Bend7 (BEN domain containing 7), Rattus norvegicus

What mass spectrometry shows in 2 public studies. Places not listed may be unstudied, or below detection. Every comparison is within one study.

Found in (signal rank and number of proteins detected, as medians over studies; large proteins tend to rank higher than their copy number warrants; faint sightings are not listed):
  INS-1E cells [rank 4400 of 10000 (1 study)]
  INS-1 cells [rank 3400 of 5000 (1 study)]

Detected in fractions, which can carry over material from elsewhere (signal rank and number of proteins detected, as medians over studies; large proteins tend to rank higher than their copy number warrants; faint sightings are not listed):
  INS-1E cells, nucleus [rank 1100 of 9300 (1 study)]

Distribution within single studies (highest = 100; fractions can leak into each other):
  fractions of INS-1E cells: nucleus 100, whole 9, membranes 8, cytoplasm 2

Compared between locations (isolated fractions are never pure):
  Rattus norvegicus INS-1E cells | cytoplasm vs total lysate | 6.3× lower (n=3)
  Rattus norvegicus INS-1E cells | nucleus vs total lysate | 10× higher (n=3)